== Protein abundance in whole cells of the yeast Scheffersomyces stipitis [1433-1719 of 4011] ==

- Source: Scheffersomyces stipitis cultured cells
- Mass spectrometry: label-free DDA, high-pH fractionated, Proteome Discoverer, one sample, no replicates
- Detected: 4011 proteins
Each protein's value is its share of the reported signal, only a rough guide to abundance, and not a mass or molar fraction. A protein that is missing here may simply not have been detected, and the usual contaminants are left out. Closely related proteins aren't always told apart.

- PICST_70378 – ATP-binding cassette transporter activity [A3LQD1]: 33 ppm
- PUR3 – Phosphoribosylglycinamide formyltransferase (GART) (GAR transformylase) (5'-phosphoribosylglycinamide transformylase) [A3LNB2]: 33 ppm
- DNF2 – Phospholipid-transporting ATPase [A3GHD2]: 33 ppm
- PICST_6806 – Ribosomal_L28e domain-containing protein [A3LW04]: 33 ppm
- PICST_47120 – Uncharacterized protein [A3LVF2]: 33 ppm
- MNS1 – alpha-1,2-Mannosidase [A3LX59]: 33 ppm
- ACD3 – Arylacetamide deacetylase [A3LN06]: 33 ppm
- PICST_78401 – VWFA domain-containing protein [A3LW27]: 33 ppm
- PICST_50439 – ML domain-containing protein [A3M0G4]: 33 ppm
- CAJ1 – DnaJ-like protein [A3GF42]: 33 ppm
- PICST_57530 – Ras-related protein RSR1 [A3LR20]: 32 ppm
- COG6 – Conserved oligomeric Golgi complex subunit 6 [A3LT37]: 32 ppm
- PICST_37954 – Large ribosomal subunit protein uL13m [A3GFG6]: 32 ppm
- MNN2 – Type II Golgi membrane protein [A3LPL8]: 32 ppm
- PICST_84931 – Mitochondrial processing peptidase [A3LY63]: 32 ppm
- PICST_71233 – Methyltransferase-like protein [A3LR67]: 32 ppm
- PICST_28646 – Ribosome maturation protein SDO1 [A3GGL0]: 32 ppm
- WDR6 – WD_REPEATS_REGION domain-containing protein [A3LTD6]: 32 ppm
- PICST_50959 – Putative sterol-binding protein [A3M099]: 32 ppm
- DRE2 – Fe-S cluster assembly protein DRE2 [A3LQZ8]: 32 ppm
- NAB2 – Polyadenylated RNA binding protein [A3GFH6]: 32 ppm
- YBP2 – YAP1 binding protein 2 (YBP2) [A3GI32]: 32 ppm
- PICST_28080 – Sedlin [A3GF13]: 32 ppm
- RIM11 – Ser/thr protein kinase [A3LUB6]: 32 ppm
- PICST_41699 – General negative regulator of transcription [A3LN24]: 32 ppm
- PICST_64207 – Prefoldin subunit 3 [A3LZT7]: 32 ppm
- PICST_30878 – WHIM1 domain-containing protein [A3LS06]: 32 ppm
- PICST_53561 – Succinate dehydrogenase assembly factor 2, mitochondrial [A3GHR8]: 32 ppm
- PICST_31546 – Mitochondrial thiamine pyrophosphate carrier 1 [A3LTV4]: 32 ppm
- RSM25 – Small ribosomal subunit protein mS23 [A3LYR9]: 32 ppm
- PICST_33379 – RIO domain-containing protein [A3LZ16]: 32 ppm
- PICST_72561 – Alpha-1,6-mannosyltransferase [A3LV10]: 31 ppm
- AMD1 – AMP deaminase [A3LN88]: 31 ppm
- PICST_87852 – TATA-binding protein-associated factor [A3LQ48]: 31 ppm
- PICST_77835 – Uncharacterized protein [A3LTE4]: 31 ppm
- PICST_67636 – Thioredoxin domain-containing protein [A3LU33]: 31 ppm
- PICST_30495 – Uncharacterized protein [A3LQY6]: 31 ppm
- RIB5 – Riboflavin synthase [A3LQN1]: 31 ppm
- DIS3 – 3'-5' exoribonuclease required for 3 end formation of 5.8S rRNA [A3GHZ1]: 31 ppm
- PICST_42834 – HD domain-containing protein [A3LQW0]: 31 ppm
- PICST_33825 – tRNA (adenine(58)-N(1))-methyltransferase non-catalytic subunit TRM6 [A3M090]: 31 ppm
- PICST_70266 – Camp-dependent protein kinase [A3LPK9]: 31 ppm
- ARD1 – N-terminal acetyltransferase complex ARD1 subunit (Arrest-defective protein 1) [A3GI98]: 31 ppm
- PICST_31672 – Histone-lysine N-methyltransferase [A3LU80]: 31 ppm
- ZRT2.1 – Low affinity zinc transporter [A3LUM3]: 31 ppm
- PICST_65404 – GRASP55_65 domain-containing protein [A3LRD9]: 31 ppm
- DBP9 – ATP-dependent RNA helicase DBP9 [A3LV40]: 31 ppm
- URA1 – Dihydroorotate dehydrogenase (quinone), mitochondrial [A3LPT0]: 31 ppm
- PICST_27034 – RRM domain-containing protein [A3LSC1]: 31 ppm
- PICST_37361 – zf-Tim10_DDP domain-containing protein [A3GGN2]: 31 ppm
- PICST_81567 – PCI domain-containing protein [A3LPN7]: 31 ppm
- PICST_42410 – Elongator complex protein 3 [A3LPZ7]: 31 ppm
- NOP10 – H/ACA ribonucleoprotein complex subunit 3 (Nucleolar protein family A member 3) (snoRNP protein NOP10) [A3LZ07]: 31 ppm
- RBK1 – Ribokinase [A3GI10]: 31 ppm
- PICST_55133 – Ribosomal RNA small subunit methyltransferase NEP1 [A3LNK3]: 30 ppm
- BED1.2 – Hypotehtical protein [A3LQA6]: 30 ppm
- OYE3.2 – NADH:flavin oxidoreductase/12-oxophytodienoate reductase [A3LRT1]: 30 ppm
- ELP2 – ELongator Protein 2 90kD subunit has WD40 repeats [A3GGE7]: 30 ppm
- POL12 – DNA polymerase alpha subunit B [A3LWT5]: 30 ppm
- PICST_65460 – S-formylglutathione hydrolase [A3LS15]: 30 ppm
- FRE1.4 – Ferric reductase transmembrane component (6 domains)(Ferric-chelate reductase) [A3LS62]: 30 ppm
- TIM17 – Mitochondrial inner membrane import translocase subunit [A3LW50]: 30 ppm
- FET3.1 – Multicopper oxidase [A3LUT9]: 30 ppm
- PICST_66500 – Peroxiredoxin [A3GGN9]: 30 ppm
- SWI6 – Transcription factor involved in cell cycle dependent gene expression [A3GHS0]: 30 ppm
- PICST_31989 – Aha1_N domain-containing protein [A3LV44]: 30 ppm
- PICST_65985 – Essential nucleolar protein 2 [A3LY74]: 30 ppm
- PICST_36140 – Uncharacterized protein [A3LUQ8]: 30 ppm
- ABC1 – Mitochondrial chaperone [A3GFH8]: 30 ppm
- RPD3 – Histone deacetylase [A3GHM9]: 30 ppm
- PICST_31188 – BBC1/AIM3 cysteine proteinase-fold domain-containing protein [A3LSV8]: 30 ppm
- PICST_31423 – Inhibitor I9 domain-containing protein [A3LTI8]: 30 ppm
- SPT15 – TATA-binding protein [A3GFP3]: 30 ppm
- RNR1.1 – Ribonucleoside-diphosphate reductase [A3LP83]: 30 ppm
- YMC2 – Mitochondrial carrier protein [A3LWZ7]: 30 ppm
- PICST_83392 – Supressor of snf1 mutation [A3LTK3]: 30 ppm
- PICST_38898 – F-actin-capping protein subunit beta [A3GGE4]: 30 ppm
- NMA1 – Nicotinamide-nucleotide adenylyltransferase [A3GH11]: 30 ppm
- SET5 – Histone-lysine N-methyltransferase SET5 [A3M0J3]: 30 ppm
- HOG1 – Mitogen-activated protein kinase HOG1 [A3LN91]: 30 ppm
- CDC55 – Protein phosphatase PP2A regulatory subunit B [A3LRP2]: 30 ppm
- PICST_43257 – Aminopeptidase [A3LRL4]: 30 ppm
- PICST_52196 – Uncharacterized protein [A3GGL2]: 29 ppm
- PICST_59191 – TRASH domain-containing protein [A3LSX2]: 29 ppm
- PICST_88284 – CASP of yeast [A3LRQ8]: 29 ppm
- ADK2 – GTP:AMP phosphotransferase, mitochondrial [A3M0P2]: 29 ppm
- PICST_83198 – PCI domain-containing protein [A3LU02]: 29 ppm
- NPT1 – Nicotinate phosphoribosyltransferase [A3LPI5]: 29 ppm
- PICST_86084 – Methyltransferase [A3GG15]: 29 ppm
- RPC53 – RNA polymerase III (C) subunit [A3GGF0]: 29 ppm
- AAD6 – Aryl-alcohol dehydrogenases [A3GGR3]: 29 ppm
- PICST_43597 – Uncharacterized protein [A3LRU2]: 29 ppm
- PICST_14301 – RING-type domain-containing protein [A3LZR0]: 29 ppm
- PICST_58964 – PseudoU_synth_1 domain-containing protein [A3LT93]: 29 ppm
- IPI3 – Pre-rRNA-processing protein IPI3 [A3LNM0]: 29 ppm
- PICST_55048 – Uncharacterized protein [A3LNY0]: 29 ppm
- PICST_56697 – Uncharacterized protein [A3LSG8]: 29 ppm
- DQD1 – Catabolic 3-dehydroquinase [A3LYE4]: 29 ppm
- RRP3 – ATP-dependent rRNA helicase RRP3 [A3LS22]: 29 ppm
- PICST_89074 – Guanine nucleotide-binding protein alpha-2 subunit [A3LUH4]: 29 ppm
- YCM1 – Mitochondrial carrier protein [A3GGM3]: 29 ppm
- PICST_57112 – Plus3 domain-containing protein [A3LSF5]: 29 ppm
- PICST_65019 – Ku family DNA binding and repair protein [A3GHQ1]: 29 ppm
- PICST_85730 – DNA mismatch repair protein [A3M094]: 29 ppm
- LAG1.1 – Acyl-CoA-dependent ceramide synthase [A3LXQ7]: 28 ppm
- UBP15 – Ubiquitin carboxyl-terminal hydrolase [A3LW56]: 28 ppm
- PICST_79930 – Uncharacterized protein [A3LZZ5]: 28 ppm
- SFH1 – Chromatin structure remodeling complex protein SFH1 (SNF5 homolog 1) [A3LPL9]: 28 ppm
- GCN3 – Translation initiation factor eIF-2B alpha subunit (GCN3) [A3LWH5]: 28 ppm
- PICST_70134 – Component of small subunit processosome [A3LPS9]: 28 ppm
- PICST_81126 – Oleate delta-12 desaturase [A3GHU0]: 28 ppm
- PICST_47752 – Predicted DEAD-box-containing helicase [A3LWW6]: 28 ppm
- PICST_51354 – Thioredoxin domain-containing protein [A3GGH5]: 28 ppm
- PICST_32238 – Inactive metallocarboxypeptidase ECM14 [A3LVT6]: 28 ppm
- PICST_60985 – RanBD1 domain-containing protein [A3LW40]: 28 ppm
- SRP101 – GTP binding signal recognition particle receptor [A3LNS4]: 28 ppm
- PICST_54531 – Ubiquitin carboxyl-terminal hydrolase [A3LPW4]: 28 ppm
- PICST_72010 – DUF221-domain-containing protein [A3LTU0]: 28 ppm
- ETR1 – Mitochondrial 2-enoyl thioester reductase [A3GHQ8]: 28 ppm
- RIB4 – 6,7-dimethyl-8-ribityllumazine synthase [A3GFV7]: 28 ppm
- PSP2 – Suppressor of DNA polymerase and splicing mutations [A3LUH5]: 28 ppm
- TOR2 – Serine/threonine-protein kinase TOR [A3LYF1]: 28 ppm
- PICST_79547 – OTU domain-containing protein [A3LZC5]: 28 ppm
- PICST_53348 – Low temperature viability protein [A3GID4]: 28 ppm
- MRP17 – Mitochondrial ribosomal protein [A3LZF0]: 28 ppm
- DLH1 – Carboxymethylenebutenolidase [A3LX17]: 28 ppm
- ERG8 – Phosphomevalonate kinase [A3GGL6]: 28 ppm
- CDC36 – Transcriptional regulator involved in cell cycle regulation [A3GFC4]: 28 ppm
- PICST_82371 – Non-specific serine/threonine protein kinase [A3LPL1]: 28 ppm
- PGS1 – CDP-diacylglycerol--glycerol-3-phosphate 3-phosphatidyltransferase [A3M0J9]: 27 ppm
- SLH1 – DNA-directed DNA polymerase [A3LNR5]: 27 ppm
- KPR1 – 2-dehydropantoate 2-reductase (Ketopantoate reductase) (KPA reductase) (KPR) [A3GFS5]: 27 ppm
- GRP1 – Cinnamyl-alcohol dehydrogenase Flavonol reductase/cinnamoyl-CoA reductase [A3LWY5]: 27 ppm
- PICST_30161 – AP_endonuc_2 domain-containing protein [A3LQ27]: 27 ppm
- PICST_36975 – PPM-type phosphatase domain-containing protein [A3LZ31]: 27 ppm
- PICST_1171 – Uncharacterized protein [A3LS44]: 27 ppm
- PICST_67427 – HTH APSES-type domain-containing protein [A3LSJ5]: 27 ppm
- COQ6 – Ubiquinone biosynthesis monooxygenase COQ6, mitochondrial [A3LXM0]: 27 ppm
- PICST_40512 – Family 18 glycosyl hydrolase [A3LNZ6]: 27 ppm
- PAN4 – Pantothenate synthase [A3LQZ2]: 27 ppm
- PICST_45043 – J domain-containing protein [A3LSX1]: 27 ppm
- PICST_70660 – Serine/threonine-protein phosphatase [A3LNZ4]: 27 ppm
- YMC1 – Mitochondrial carrier protein [A3LRW8]: 27 ppm
- PICST_50192 – Protein disulfide isomerase [A3LZX8]: 27 ppm
- ISW2 – Chromatin remodeling complex Adenosinetriphosphatase [A3LQ23]: 27 ppm
- PICST_68199 – Protein kinase domain-containing protein [A3LYD0]: 27 ppm
- PICST_87441 – RWD domain-containing protein [A3LPG7]: 27 ppm
- PICST_53693 – PH domain-containing protein [A3GHR5]: 27 ppm
- HAT3 – Subunit of histone acetyltransferase [A3LPJ4]: 27 ppm
- CAL1 – Calnexin homolog [A3LYN5]: 27 ppm
- IML2 – Inclusion body clearance protein IML2 [A3GGT0]: 27 ppm
- FTI1 – Vacuolar protein sorting protein 46 (Charged multivesicular body protein 1) (DOA4-independent degradation protein 2) (Fifty two inhibitor 1) [A3LVN0]: 26 ppm
- PICST_32748 – Uncharacterized protein [A3LXA4]: 26 ppm
- TOM12 – E3 ubiquitin protein ligase TOM1 (Temperature dependent-organization in mitotic nucleus protein 1) [A3LNA3]: 26 ppm
- ARP7 – General RNA polymerase II transcription factor [A3LXK4]: 26 ppm
- PICST_59559 – Uncharacterized protein [A3LTY6]: 26 ppm
- POT11 – Peroxysomal 3-ketoacyl-CoA thiolase A (THIL) [A3LZQ3]: 26 ppm
- PICST_53659 – OPA3-like protein [A3GHC0]: 26 ppm
- VPS70 – Membrane protein involved in vacuolar protein sorting [A3M0M1]: 26 ppm
- PICST_50236 – Epimerase domain-containing protein [A3M0L1]: 26 ppm
- SEC11 – Signal peptidase complex catalytic subunit SEC11 [A3LXS1]: 26 ppm
- PICST_67546 – O-dinitrobenzene, calcium and zinc resistance protein [A3LTG1]: 26 ppm
- MDE1 – Methylthioribulose-1-phosphate dehydratase [A3LVM9]: 26 ppm
- WDR7 – WD-repeat protein required for cell viability [A3LYL8]: 26 ppm
- PICST_50995 – Transmembrane 9 superfamily member [A3M0F9]: 26 ppm
- SAP190 – SIT4-Associating Protein ser/thr phosphatase involved in G1/S transition [A3LSM5]: 26 ppm
- NIK1 – Histidine kinase osmosensor [A3LYT9]: 26 ppm
- BNA1 – 3-hydroxyanthranilate 3,4-dioxygenase [A3LP72]: 26 ppm
- PICST_32054 – Uncharacterized protein [A3LVA7]: 26 ppm
- PICST_65279 – GOLD domain-containing protein [A3LQ17]: 26 ppm
- MSP1 – 40 kDa putative membrane-spanning ATPase [A3M0D7]: 26 ppm
- SFH5 – Phosphatidylinositol transfer protein SFH5 [A3LPR9]: 26 ppm
- NRP1 – Asparagine-rich protein (ARP protein) [A3LQH5]: 26 ppm
- MDL2 – ATP-binding transporter [A3LRF7]: 26 ppm
- HRR25 – Casein kinase I [A3LT94]: 26 ppm
- PICST_40109 – BHLH domain-containing protein [A3GHS3]: 26 ppm
- CHO1 – CDP-diacylglycerol--serine O-phosphatidyltransferase [A3GFM0]: 26 ppm
- PICST_54534 – DNA/pantothenate metabolism flavoprotein C-terminal domain-containing protein [A3LPW9]: 25 ppm
- PHO91 – Low-affinity phosphate transporter [A3LUI1]: 25 ppm
- SHY1 – SURF1-like protein [A3LPS5]: 25 ppm
- P63279ups – SUMO-conjugating enzyme UBC9 (Chain 1-158): 25 ppm
- PICST_64663 – Vacuolar protein sorting-associated protein 26 [A3LZZ8]: 25 ppm
- RRS1 – Rhodanese-related sulfurtransferase [A3LP94]: 25 ppm
- YTA7 – TAT-binding protein-like protein 7, AAA ATPase family [A3LNS7]: 25 ppm
- DIP2 – Beta transducin [A3LQB6]: 25 ppm
- PICST_79967 – Ribonucloprotein [A3M070]: 25 ppm
- PICST_30786 – Uncharacterized protein [A3LRR7]: 25 ppm
- PICST_57157 – J domain-containing protein [A3LRX7]: 25 ppm
- COX15 – Cytochrome c oxidase assembly protein COX15 [A3LUY5]: 25 ppm
- INT1 – Integrin alpha chain-like protein (Alpha-INT1) [A3LVT1]: 25 ppm
- PICST_34779 – CENP-T_C domain-containing protein [A3LMW6]: 25 ppm
- BEM2 – Bud-emergence protein [A3LSD7]: 25 ppm
- ERG3 – C-5 sterol desaturase (Sterol-C5-desaturase) (Ergosterol delta 5,6 desaturase) [A3GG29]: 25 ppm
- PICST_60529 – Small ribosomal subunit protein uS11m [A3LV59]: 25 ppm
- POL5 – DNA polymerase V that has motifs typical of DNA polymerase family [A3LRF6]: 25 ppm
- PICST_31474 – Methyltransferase domain-containing protein [A3LTN7]: 25 ppm
- PICST_67388 – Uncharacterized protein [A3LS94]: 25 ppm
- Q15843ups – NEDD8 (Chain 1-81): 25 ppm
- PICST_29317 – zf-LYAR domain-containing protein [A3GIE4]: 25 ppm
- PICST_33568 – RRM domain-containing protein [A3LZJ7]: 25 ppm
- PICST_82752 – Mitochondrial import receptor subunit TOM20 [A3LRA9]: 25 ppm
- MNN11 – Mannosyltransferase complex component [A3LR87]: 25 ppm
- GAR1 – H/ACA ribonucleoprotein complex subunit GAR1 [A3GHP2]: 25 ppm
- PICST_79723 – Importin N-terminal domain-containing protein [A3M0L5]: 25 ppm
- PICST_45999 – DUF3453 domain-containing protein [A3LWJ9]: 25 ppm
- PICST_44570 – DUF1748-domain-containing protein [A3LUH1]: 25 ppm
- PICST_32567 – Nucleolar pre-ribosomal-associated protein 1 [A3LWR9]: 25 ppm
- YEX1 – Ubiquitin--protein ligase molybdopterin-converting factor [A3LMZ4]: 25 ppm
- LOC1 – 60S ribosomal subunit assembly/export protein LOC1 [A3GHA4]: 24 ppm
- PICST_57121 – glutaminase [A3LRB3]: 24 ppm
- KRE5 – UDPglucose-glycoprotein glucose phosphotransferase [A3LUC6]: 24 ppm
- PICST_48738 – Tr-type G domain-containing protein [A3LY56]: 24 ppm
- HYS2 – DNA polymerase delta small subunit (Hydroxyurea sensitive protein HYS2) [A3LNR7]: 24 ppm
- DID4 – Class E vacuolar-protein sorting and endocytosis factor [A3LZE7]: 24 ppm
- PICST_85543 – OBG-type G domain-containing protein [A3M0J8]: 24 ppm
- PICST_39406 – Bola-like protein [A3GI44]: 24 ppm
- PICST_59404 – Brix domain-containing protein [A3LTK4]: 24 ppm
- RIA1 – Translation elongation factor 2/ribosome biogenesis protein RIA1 and related proteins [A3LWX5]: 24 ppm
- PICST_59677 – Calcium/calmodulin-dependent protein kinase [A3LU79]: 24 ppm
- URE2 – Protein URE2 [A3LW46]: 24 ppm
- PICST_82025 – Nucleolar snRNP protein [A3LNJ0]: 24 ppm
- PICST_44887 – Proteasome activator BLM10 [A3LTX4]: 24 ppm
- PICST_55159 – Uncharacterized protein [A3LPT3]: 24 ppm
- MAS1 – Mitochondrial processing protease [A3LXK3]: 24 ppm
- MAK5 – ATP-dependent RNA helicase MAK5 [A3GG51]: 24 ppm
- PICST_47071 – Porphobilinogen deaminase [A3LW77]: 24 ppm
- PICST_29648 – Uncharacterized protein [A3LNN1]: 24 ppm
- PICST_67368 – Striatin domain-containing protein [A3LS41]: 24 ppm
- ABZ1 – Para-aminobenzoate synthase, (PABA) [A3GF56]: 24 ppm
- CDH2 – Chromodomain-helicase DNA-binding protein [A3LW53]: 24 ppm
- ALD3 – Mitochondrial aldehyde dehydrogenase [A3LUP8]: 24 ppm
- PICST_50963 – Spindle pole body calcium-binding protein component [A3M0A3]: 24 ppm
- MSY1 – Tyrosine--tRNA ligase [A3LUW1]: 24 ppm
- PICST_32201 – Uncharacterized protein [A3LVP8]: 24 ppm
- FSH3 – Dihydrofolate reductase [A3LVR1]: 23 ppm
- PICST_54653 – Nucleolar protein required for ribosomal RNA processing [A3LQ07]: 23 ppm
- VCC3.4 – Vesicle coat complex AP-3 [A3LV25]: 23 ppm
- PICST_55173 – CMD domain-containing protein [A3LPR1]: 23 ppm
- CDR2 – ATP dependent transporter multidrug resistance (SNQ2) [A3LRI6]: 23 ppm
- CWH41 – Mannosyl-oligosaccharide glucosidase (Processing A-glucosidase I) (Glucosidase I) [A3GH62]: 23 ppm
- YMT1 – D-threo-aldose 1-dehydrogenase [A3LSR5]: 23 ppm
- CHS4 – Chitin synthase regulatory factor [A3LPX5]: 23 ppm
- SOU1 – Peroxisomal 2,4-dienoyl-CoA reductase, and sorbitol utilization protein [A3GF07]: 23 ppm
- PICST_44835 – Mitochondrial pyruvate carrier [A3LUD8]: 23 ppm
- RHB1 – GTP-binding protein of the ras family [A3LZT1]: 23 ppm
- ATG27 – Autophagy-related protein 27 [A3LW83]: 23 ppm
- PICST_29495 – Uncharacterized protein [A3LN79]: 23 ppm
- KIN2 – Non-specific serine/threonine protein kinase [A3LS04]: 23 ppm
- BNA4 – Kynurenine 3-monooxygenase [A3LNF8]: 23 ppm
- PRD1.2 – Saccharolysin (Oligopeptidase) [A3GFY2]: 23 ppm
- GLO2 – Hydroxyacylglutathione hydrolase [A3LU64]: 23 ppm
- MSS116 – Mitochondrial RNA helicase of the DEAD box family [A3LQ99]: 23 ppm
- PICST_84291 – Inorganic phosphate transporter [A3LVV7]: 23 ppm
- PICST_90419 – Brix domain-containing protein [A3LXW4]: 23 ppm
- PICST_60430 – Phosducin domain-containing protein [A3LW62]: 23 ppm
- PICST_64252 – Transport protein [A3M0A8]: 23 ppm
- PICST_16270 – NUC153 domain-containing protein [A3LQG4]: 23 ppm
- SMF1 – Manganese transporter [A3LYD2]: 23 ppm
- PICST_76547 – Solute carrier family 66 member 3 [A3LN96]: 23 ppm
- GPI16 – GPI transamidase component [A3LTJ4]: 23 ppm
- ERO1 – Protein required for protein disulfide bond formation in the ER [A3LRW1]: 23 ppm
- PICST_65547 – Putative transcription factor [A3LT68]: 23 ppm
- ANK2 – Ankyrin repeat protein [A3M0L8]: 23 ppm
- PICST_36980 – mRNA transport regulator MTR2 [A3LZ38]: 23 ppm
- PICST_28145 – Uncharacterized protein [A3GF75]: 22 ppm
- PICST_91075 – DH domain-containing protein [A3LZC0]: 22 ppm
- PICST_52198 – C2H2-type domain-containing protein [A3GG06]: 22 ppm
- PICST_36667 – Nudix hydrolase domain-containing protein [A3LXF1]: 22 ppm
- PICST_88310 – Mitochondrial import inner membrane translocase subunit TIM54 [A3LSM0]: 22 ppm
- PICST_85107 – Pre-mRNA-processing factor 19 [A3LZK6]: 22 ppm
- PICST_35101 – Golgi SNAP receptor complex member 1 [A3LPH8]: 22 ppm
- PICST_59800 – Ubiquitin carboxyl-terminal hydrolase [A3LUR1]: 22 ppm
- PICST_14509 – PH-like domain-containing protein [A3LR84]: 22 ppm
- PICST_90276 – Serine/threonine-protein phosphatase [A3LX73]: 22 ppm
- DPOD – DNA polymerase [A3LYU1]: 22 ppm
- RIX1 – Pre-rRNA-processing protein RIX1 [A3GF61]: 22 ppm
- NST1 – Stress response protein NST1 [A3LYI0]: 22 ppm
- PICST_32213 – Thioredoxin domain-containing protein [A3LVR0]: 22 ppm
- FST10 – Putative zinc-finger protein [A3LXH1]: 22 ppm
- PICST_49944 – Translation machinery-associated protein 64 [A3LZH4]: 22 ppm
- PICST_85287 – Antiviral helicase SKI2 [A3LZ34]: 22 ppm
- PICST_66087 – Folic acid synthesis protein fol1 [A3LZB4]: 22 ppm
- PICST_89421 – Tafazzin family protein [A3LU58]: 22 ppm
- PICST_28712 – Uncharacterized protein [A3GGR9]: 22 ppm
- PICST_68255 – WW domain-containing protein [A3LYQ4]: 22 ppm
- DEG1 – Pseudouridine synthase [A3LX03]: 22 ppm
- PICST_57545 – WD_REPEATS_REGION domain-containing protein [A3LRG5]: 22 ppm